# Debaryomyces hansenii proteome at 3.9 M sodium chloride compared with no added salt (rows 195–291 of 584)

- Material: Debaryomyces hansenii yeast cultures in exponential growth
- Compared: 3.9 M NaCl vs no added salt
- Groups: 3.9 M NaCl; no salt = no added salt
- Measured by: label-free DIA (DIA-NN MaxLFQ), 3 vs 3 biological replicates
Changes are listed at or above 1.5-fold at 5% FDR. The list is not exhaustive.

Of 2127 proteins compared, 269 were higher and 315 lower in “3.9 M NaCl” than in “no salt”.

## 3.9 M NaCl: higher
{"Symbol": "DEHA2D13926g", "Protein id": "Q6BRT7", "Name": "Riboflavin synthase", "Fold change": "2.3×", "Consistent replicates": "3/3"}
{"Symbol": "DEHA2C03278g", "Protein id": "Q6BVE3", "Name": "Pheromone-regulated membrane protein 10", "Fold change": "2.3×", "Consistent replicates": "3/3"}
{"Symbol": "DEHA2E23650g", "Protein id": "B5RU65", "Name": "DEHA2E23650p", "Fold change": "2.3×", "Consistent replicates": "3/3"}
{"Symbol": "DEHA2D13244g", "Protein id": "Q6BRX0", "Name": "DEHA2D13244p", "Fold change": "2.3×", "Consistent replicates": "3/3"}
{"Symbol": "DEHA2F09020g", "Protein id": "Q6BM17", "Name": "Malate dehydrogenase", "Fold change": "2.3×", "Consistent replicates": "3/3"}
{"Symbol": "NPL4", "Protein id": "Q6BRJ9", "Name": "Nuclear protein localization protein 4", "Fold change": "2.3×", "Consistent replicates": "3/3"}
{"Symbol": "DEHA2D10076g", "Protein id": "Q6BSB7", "Name": "DEHA2D10076p", "Fold change": "2.3×", "Consistent replicates": "3/3"}
{"Symbol": "DEHA2B13332g", "Protein id": "Q6BW94", "Name": "Phosphoinositide 5-phosphatase", "Fold change": "2.3×", "Consistent replicates": "3/3"}
{"Symbol": "DEHA2A06754g", "Protein id": "B5RSR9", "Name": "DEHA2A06754p", "Fold change": "2.3×", "Consistent replicates": "3/3"}
{"Symbol": "DEHA2C04510g", "Protein id": "Q6BV88", "Name": "DEHA2C04510p", "Fold change": "2.2×", "Consistent replicates": "3/3"}
{"Symbol": "DEHA2D18524g", "Protein id": "Q6BR80", "Name": "DEHA2D18524p", "Fold change": "2.2×", "Consistent replicates": "3/3"}
{"Symbol": "OCT1", "Protein id": "Q6BJ61", "Name": "Mitochondrial intermediate peptidase", "Fold change": "2.2×", "Consistent replicates": "3/3"}
{"Symbol": "DEHA2G03740g", "Protein id": "Q6BJB3", "Name": "Aldehyde dehydrogenase 5, mitochondrial", "Fold change": "2.2×", "Consistent replicates": "3/3"}
{"Symbol": "DEHA2E17270g", "Protein id": "Q6BP17", "Name": "D-lactate dehydratase", "Fold change": "2.2×", "Consistent replicates": "3/3"}
{"Symbol": "DEHA2F17424g", "Protein id": "Q6BL02", "Name": "Saccharopine dehydrogenase [NADP(+), L-glutamate-forming]", "Fold change": "2.2×", "Consistent replicates": "3/3"}
{"Symbol": "DEHA2D01496g", "Protein id": "Q6BTD7", "Name": "DEHA2D01496p", "Fold change": "2.2×", "Consistent replicates": "3/3"}
{"Symbol": "CPA1", "Protein id": "Q6BJG4", "Name": "Carbamoyl phosphate synthase arginine-specific small chain", "Fold change": "2.2×", "Consistent replicates": "3/3"}
{"Symbol": "DEHA2D05522g", "Protein id": "B5RTR4", "Name": "L-lactate dehydrogenase (cytochrome)", "Fold change": "2.2×", "Consistent replicates": "3/3"}
{"Symbol": "MET3", "Protein id": "Q6BSU5", "Name": "Sulfate adenylyltransferase", "Fold change": "2.2×", "Consistent replicates": "3/3"}
{"Symbol": "DEHA2E18282g", "Protein id": "Q6BNX5", "Name": "acetyl-CoA C-acyltransferase", "Fold change": "2.2×", "Consistent replicates": "3/3"}
{"Symbol": "DEHA2A14388g", "Protein id": "Q6BXW4", "Name": "DEHA2A14388p", "Fold change": "2.2×", "Consistent replicates": "3/3"}
{"Symbol": "ARG8", "Protein id": "Q6BUP9", "Name": "Acetylornithine aminotransferase, mitochondrial", "Fold change": "2.2×", "Consistent replicates": "3/3"}
{"Symbol": "DEHA2B08888g", "Protein id": "Q6BWS7", "Name": "DEHA2B08888p", "Fold change": "2.2×", "Consistent replicates": "3/3"}
{"Symbol": "DEHA2F21648g", "Protein id": "Q6BKI6", "Name": "DEHA2F21648p", "Fold change": "2.1×", "Consistent replicates": "3/3"}
{"Symbol": "DEHA2D02992g", "Protein id": "Q6BT73", "Name": "DEHA2D02992p", "Fold change": "2.1×", "Consistent replicates": "3/3"}
{"Symbol": "DEHA2D00880g", "Protein id": "Q6BTG1", "Name": "D-lactate dehydratase", "Fold change": "2.1×", "Consistent replicates": "3/3"}
{"Symbol": "DEHA2G17358g", "Protein id": "Q6BHM7", "Name": "DEHA2G17358p", "Fold change": "2.1×", "Consistent replicates": "3/3"}
{"Symbol": "DEHA2E22198g", "Protein id": "Q6BNF4", "Name": "DEHA2E22198p", "Fold change": "2.1×", "Consistent replicates": "3/3"}
{"Symbol": "DEHA2C04994g", "Protein id": "B5RT74", "Name": "DEHA2C04994p", "Fold change": "2.1×", "Consistent replicates": "3/3"}
{"Symbol": "DEHA2F25014g", "Protein id": "Q6BK44", "Name": "DEHA2F25014p", "Fold change": "2.1×", "Consistent replicates": "3/3"}
{"Symbol": "DEHA2C05104g", "Protein id": "Q6BV61", "Name": "DEHA2C05104p", "Fold change": "2.1×", "Consistent replicates": "3/3"}
{"Symbol": "DEHA2F13046g", "Protein id": "Q6BLJ0", "Name": "Epsilon-trimethyllysine 2-oxoglutarate dioxygenase", "Fold change": "2.1×", "Consistent replicates": "3/3"}
{"Symbol": "DEHA2A00814g", "Protein id": "Q6BZJ6", "Name": "DEHA2A00814p", "Fold change": "2.1×", "Consistent replicates": "3/3"}
{"Symbol": "DEHA2B02024g", "Protein id": "Q6BXL4", "Name": "Tafazzin family protein", "Fold change": "2.1×", "Consistent replicates": "3/3"}
{"Symbol": "DEHA2A04994g", "Protein id": "Q6BZ31", "Name": "DEHA2A04994p", "Fold change": "2.1×", "Consistent replicates": "3/3"}
{"Symbol": "DEHA2D13310g", "Protein id": "Q6BRW7", "Name": "DEHA2D13310p", "Fold change": "2×", "Consistent replicates": "3/3"}
{"Symbol": "DEHA2C12936g", "Protein id": "Q6BU81", "Name": "Ubiquitinyl hydrolase 1", "Fold change": "2×", "Consistent replicates": "3/3"}
{"Symbol": "DEHA2C16214g", "Protein id": "Q6BTS7", "Name": "Chitin biosynthesis protein CHS5", "Fold change": "2×", "Consistent replicates": "3/3"}
{"Symbol": "DEHA2A12672g", "Protein id": "Q6BY39", "Name": "Protein DOM34 homolog", "Fold change": "2×", "Consistent replicates": "3/3"}
{"Symbol": "DEHA2B10384g", "Protein id": "Q6BWL5", "Name": "Succinate-semialdehyde dehydrogenase", "Fold change": "2×", "Consistent replicates": "3/3"}
{"Symbol": "DEHA2E08140g", "Protein id": "W0TYS3", "Name": "Glycerol-3-phosphate dehydrogenase", "Fold change": "2×", "Consistent replicates": "3/3"}
{"Symbol": "DEHA2F18062g", "Protein id": "Q6BKX7", "Name": "1-phosphatidylinositol-4-phosphate 5-kinase", "Fold change": "2×", "Consistent replicates": "3/3"}
{"Symbol": "DEHA2G10824g", "Protein id": "Q6BIF8", "Name": "DEHA2G10824p", "Fold change": "2×", "Consistent replicates": "3/3"}
{"Symbol": "DEHA2A12848g", "Protein id": "Q6BY32", "Name": "DEHA2A12848p", "Fold change": "2×", "Consistent replicates": "3/3"}
{"Symbol": "DEHA2G14432g", "Protein id": "Q6BI06", "Name": "DEHA2G14432p", "Fold change": "2×", "Consistent replicates": "3/3"}
{"Symbol": "DEHA2C15972g", "Protein id": "Q6BTT8", "Name": "DEHA2C15972p", "Fold change": "2×", "Consistent replicates": "3/3"}
{"Symbol": "DEHA2D12430g", "Protein id": "Q6BS09", "Name": "Vacuolar protein sorting-associated protein", "Fold change": "2×", "Consistent replicates": "3/3"}
{"Symbol": "DEHA2A12122g", "Protein id": "Q6BY62", "Name": "GTP-binding protein", "Fold change": "2×", "Consistent replicates": "3/3"}

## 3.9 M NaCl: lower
{"Gene name": "DEHA2B05764g", "Accession": "Q6BX58", "Protein": "Biotin carboxylase", "Fold change": "2×", "Consistent replicates": "3/3"}
{"Gene name": "DEHA2F26554g", "Accession": "Q6BJX8", "Protein": "Amidophosphoribosyltransferase", "Fold change": "2×", "Consistent replicates": "3/3"}
{"Gene name": "TRM61", "Accession": "Q6BX32", "Protein": "tRNA (adenine(58)-N(1))-methyltransferase catalytic subunit TRM61", "Fold change": "2×", "Consistent replicates": "3/3"}
{"Gene name": "DEHA2A12078g", "Accession": "Q6BY64", "Protein": "tRNA(Phe) 7-((3-amino-3-carboxypropyl)-4-demethylwyosine(37)-N(4))-methyltransferase", "Fold change": "2×", "Consistent replicates": "3/3"}
{"Gene name": "DEHA2F06556g", "Accession": "Q6BMC8", "Protein": "DNA-directed RNA polymerase subunit", "Fold change": "2×", "Consistent replicates": "3/3"}
{"Gene name": "DEHA2A04862g", "Accession": "Q6BZ36", "Protein": "Succinate dehydrogenase assembly factor 4, mitochondrial", "Fold change": "2×", "Consistent replicates": "3/3"}
{"Gene name": "DEHA2D04400g", "Accession": "Q6BT12", "Protein": "DEHA2D04400p", "Fold change": "2×", "Consistent replicates": "3/3"}
{"Gene name": "DEHA2D07568g", "Accession": "Q6BSN0", "Protein": "NADH:ubiquinone reductase (non-electrogenic)", "Fold change": "2×", "Consistent replicates": "3/3"}
{"Gene name": "DEHA2D06204g", "Accession": "Q6BSU2", "Protein": "Nucleolar complex-associated protein 3", "Fold change": "2×", "Consistent replicates": "3/3"}
{"Gene name": "DEHA2E00836g", "Accession": "Q6BR05", "Protein": "L-lactate dehydrogenase (cytochrome)", "Fold change": "1.9×", "Consistent replicates": "3/3"}
{"Gene name": "PXR1", "Accession": "Q6BUE3", "Protein": "Protein PXR1", "Fold change": "1.9×", "Consistent replicates": "3/3"}
{"Gene name": "ROK1", "Accession": "Q6BP45", "Protein": "ATP-dependent RNA helicase ROK1", "Fold change": "1.9×", "Consistent replicates": "3/3"}
{"Gene name": "DEHA2B01430g", "Accession": "Q6BXP1", "Protein": "DEHA2B01430p", "Fold change": "1.9×", "Consistent replicates": "3/3"}
{"Gene name": "DEHA2D15730g", "Accession": "Q6BRK2", "Protein": "DEHA2D15730p", "Fold change": "1.9×", "Consistent replicates": "3/3"}
{"Gene name": "BFR2", "Accession": "Q6BXX1", "Protein": "Protein BFR2", "Fold change": "1.9×", "Consistent replicates": "3/3"}
{"Gene name": "CNB1", "Accession": "Q6BWS8", "Protein": "Calcineurin subunit B", "Fold change": "1.9×", "Consistent replicates": "3/3"}
{"Gene name": "DEHA2A11066g", "Accession": "Q6BYA5", "Protein": "Non-specific serine/threonine protein kinase", "Fold change": "1.9×", "Consistent replicates": "3/3"}
{"Gene name": "DBP10", "Accession": "Q6BL34", "Protein": "ATP-dependent RNA helicase DBP10", "Fold change": "1.9×", "Consistent replicates": "3/3"}
{"Gene name": "DEHA2E08734g", "Accession": "Q6BQ33", "Protein": "DEHA2E08734p", "Fold change": "1.9×", "Consistent replicates": "3/3"}
{"Gene name": "DEHA2F06094g", "Accession": "Q6BME7", "Protein": "Homocysteine/cysteine synthase", "Fold change": "1.9×", "Consistent replicates": "3/3"}
{"Gene name": "DEHA2E23078g", "Accession": "Q6BNB8", "Protein": "DEHA2E23078p", "Fold change": "1.9×", "Consistent replicates": "3/3"}
{"Gene name": "DEHA2G17688g", "Accession": "B5RUU9", "Protein": "DEHA2G17688p", "Fold change": "1.9×", "Consistent replicates": "3/3"}
{"Gene name": "UTP10", "Accession": "Q6BXQ6", "Protein": "U3 small nucleolar RNA-associated protein 10", "Fold change": "1.9×", "Consistent replicates": "3/3"}
{"Gene name": "DEHA2G14476g", "Accession": "Q6BI01", "Protein": "DEHA2G14476p", "Fold change": "1.9×", "Consistent replicates": "3/3"}
{"Gene name": "APT1", "Accession": "Q6BZF9", "Protein": "Adenine phosphoribosyltransferase", "Fold change": "1.9×", "Consistent replicates": "3/3"}
{"Gene name": "DEHA2B14784g", "Accession": "Q6BW29", "Protein": "low-specificity L-threonine aldolase", "Fold change": "1.9×", "Consistent replicates": "3/3"}
{"Gene name": "GUA1", "Accession": "Q6BLS3", "Protein": "GMP synthase [glutamine-hydrolyzing]", "Fold change": "1.9×", "Consistent replicates": "3/3"}
{"Gene name": "DEHA2F25080g", "Accession": "Q6BK41", "Protein": "2-dehydropantolactone reductase", "Fold change": "1.9×", "Consistent replicates": "3/3"}
{"Gene name": "DEHA2D15092g", "Accession": "Q6BRN2", "Protein": "40S ribosomal protein S21", "Fold change": "1.9×", "Consistent replicates": "3/3"}
{"Gene name": "DEHA2E17864g", "Accession": "Q6BNZ1", "Protein": "DEHA2E17864p", "Fold change": "1.9×", "Consistent replicates": "3/3"}
{"Gene name": "DEHA2G13508g", "Accession": "Q6BI46", "Protein": "DEHA2G13508p", "Fold change": "1.9×", "Consistent replicates": "3/3"}
{"Gene name": "RPL44", "Accession": "Q6BLK0", "Protein": "Large ribosomal subunit protein eL42", "Fold change": "1.9×", "Consistent replicates": "3/3"}
{"Gene name": "DEHA2B08822g", "Accession": "B5RSZ0", "Protein": "DEHA2B08822p", "Fold change": "1.9×", "Consistent replicates": "3/3"}
{"Gene name": "DEHA2E19580g", "Accession": "Q6BNR3", "Protein": "Ribosome assembly factor mrt4", "Fold change": "1.8×", "Consistent replicates": "3/3"}
{"Gene name": "DEHA2D10824g", "Accession": "B5RTG8", "Protein": "DEHA2D10824p", "Fold change": "1.8×", "Consistent replicates": "3/3"}
{"Gene name": "DEHA2D04576g", "Accession": "Q6BT05", "Protein": "DEHA2D04576p", "Fold change": "1.8×", "Consistent replicates": "3/3"}
{"Gene name": "DEHA2G01826g", "Accession": "Q6BJK1", "Protein": "DEHA2G01826p", "Fold change": "1.8×", "Consistent replicates": "3/3"}
{"Gene name": "DBP2", "Accession": "Q6BY27", "Protein": "ATP-dependent RNA helicase DBP2", "Fold change": "1.8×", "Consistent replicates": "3/3"}
{"Gene name": "DEHA2F08030g", "Accession": "Q6BM62", "Protein": "DEHA2F08030p", "Fold change": "1.8×", "Consistent replicates": "3/3"}
{"Gene name": "DEHA2C08734g", "Accession": "Q6BUR1", "Protein": "Elongator complex protein 1", "Fold change": "1.8×", "Consistent replicates": "3/3"}
{"Gene name": "DEHA2C05258g", "Accession": "Q6BV54", "Protein": "phosphoglucomutase (alpha-D-glucose-1,6-bisphosphate-dependent)", "Fold change": "1.8×", "Consistent replicates": "3/3"}
{"Gene name": "DBP7", "Accession": "Q6BKH3", "Protein": "ATP-dependent RNA helicase DBP7", "Fold change": "1.8×", "Consistent replicates": "3/3"}
{"Gene name": "DEHA2C01760g", "Accession": "Q6BVL2", "Protein": "DEHA2C01760p", "Fold change": "1.8×", "Consistent replicates": "3/3"}
{"Gene name": "DEHA2F20152g", "Accession": "Q6BKP9", "Protein": "DEHA2F20152p", "Fold change": "1.8×", "Consistent replicates": "3/3"}
{"Gene name": "DEHA2A13200g", "Accession": "Q6BY16", "Protein": "DEHA2A13200p", "Fold change": "1.8×", "Consistent replicates": "3/3"}
{"Gene name": "RPC1", "Accession": "Q6BI69", "Protein": "DNA-directed RNA polymerase III subunit RPC1", "Fold change": "1.8×", "Consistent replicates": "3/3"}
{"Gene name": "DEHA2F16544g", "Accession": "Q6BL43", "Protein": "DEHA2F16544p", "Fold change": "1.8×", "Consistent replicates": "3/3"}
{"Gene name": "DEHA2F16456g", "Accession": "Q6BL47", "Protein": "Coproporphyrinogen oxidase", "Fold change": "1.8×", "Consistent replicates": "3/3"}
{"Gene name": "DEHA2E22484g", "Accession": "Q6BNE2", "Protein": "DEHA2E22484p", "Fold change": "1.8×", "Consistent replicates": "3/3"}